## 2-(4-Hydroxyphenyl)propionic acid

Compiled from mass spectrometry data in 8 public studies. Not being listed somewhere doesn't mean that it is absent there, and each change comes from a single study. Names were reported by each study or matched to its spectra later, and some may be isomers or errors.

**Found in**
  blood serum (Mus musculus) — 3 studies
  blood plasma (Mus musculus) — 2 studies
  feces (Homo sapiens) — 1 study
  blood (Mus musculus) — 1 study
  cecal contents (Mus musculus with Citrobacter portucalensis) — 1 study
  feces (Mus musculus with Citrobacter portucalensis) — 1 study
  urine (Mus musculus) — 1 study
  urine (Mus musculus with Bacteroides thetaiotaomicron with Collinsella aerofaciens with Eubacterium rectale with Parabacteroides distasonis with Edwardsiella tarda) — 1 study
  urine (Mus musculus with Bacteroides thetaiotaomicron with Collinsella aerofaciens with Eubacterium rectale with Parabacteroides distasonis with Edwardsiella tarda with Clostridium sporogenes) — 1 study
  urine (Mus musculus with Bacteroides thetaiotaomicron) — 1 study
  urine (Mus musculus with Anaerostipes sp.) — 1 study
  urine (Mus musculus with Citrobacter portucalensis) — 1 study
  blood plasma (Mus musculus with Plasmodium chabaudi) — 1 study

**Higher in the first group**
  conventional microbiota vs germ-free, in cecal contents of adult male Swiss Webster mice: 370× (n=3)
  Citrobacter portucalensis mono-colonization vs germ-free, in cecal contents of adult male Swiss Webster mice: 40× (n=8)
  conventional microbiota vs germ-free, in feces of adult male Swiss Webster mice: 33× (n=3)
  Citrobacter portucalensis mono-colonization vs germ-free, in feces of adult male Swiss Webster mice: 18× (n=8)
  five-member bacterial community vs germ-free, in urine of adult male Swiss Webster mice: 3.8× (n=3)
  six-member bacterial community vs germ-free, in urine of adult male Swiss Webster mice: 2.2× (n=3)
  conventional microbiota vs germ-free, in urine of adult male Swiss Webster mice: 350× (n=3)

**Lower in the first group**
  ozone vs air exposure, both on normal drinking water, in serum of adult male C57BL/6J mice: 6.9× (n=8)
  antibiotic cocktail vs normal drinking water, both exposed to air, in serum of adult male C57BL/6J mice: quantified only in water air (n=7)
  8% hypoxia for 2 days vs normoxia, in serum of mice: 2.8× (n=8)
  colorectal adenoma vs healthy controls, in human feces: 21× (n=30)
  colorectal cancer vs healthy controls, in human feces: 8.7× (n=30)
  Clostridium sporogenes mono-colonization vs germ-free, in urine of adult male Swiss Webster mice: 3.1× (n=3)